**Positive-mode metabolite changes in bone marrow-derived macrophages from pristane-treated versus control mice**

Pristane injected into the peritoneum induces a lupus-like autoimmune disease in mice. Macrophages were differentiated with M-CSF from the bone marrow of pristane-treated and control mice and profiled by untargeted LC-MS in positive mode. The study protocol describes stimulation with immune complexes for the final six hours of culture.

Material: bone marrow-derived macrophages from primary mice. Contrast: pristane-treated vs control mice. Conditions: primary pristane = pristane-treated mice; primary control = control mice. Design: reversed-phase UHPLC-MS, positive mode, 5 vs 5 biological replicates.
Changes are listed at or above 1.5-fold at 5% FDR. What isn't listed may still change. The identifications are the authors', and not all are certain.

Of 87 compounds compared, none was higher and 2 lower in “primary pristane” than in “primary control”.

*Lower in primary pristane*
{"Name": "Cytosine", "Fold": "2.2x", "Consistent replicates": "5/5", "q": 0.05}
{"Name": "Guanidoacetic acid", "Fold": "1.7x", "Consistent replicates": "5/5", "q": 0.03}

Cytosine (2.2-fold) and guanidinoacetate, the precursor of creatine (1.7-fold), are lower in macrophages from pristane-treated mice.